# Clostridioides difficile Protein-tyrosine phosphatase reductase (CD630_34810)

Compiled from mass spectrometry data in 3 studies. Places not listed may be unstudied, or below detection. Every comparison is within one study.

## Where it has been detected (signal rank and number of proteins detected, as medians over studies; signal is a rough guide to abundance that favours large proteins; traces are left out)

cultured cells  no. 680 of 1600 (3 studies, 610 to 690)
cultured cells (Clostridioides difficile with Agathobacter rectalis)  no. 790 of 1700 (1 study)

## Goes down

co-culture with Agathobacter rectalis vs mono-culture, in Clostridioides difficile 630 grown anaerobically in mGAM medium: 1.5x (n=4)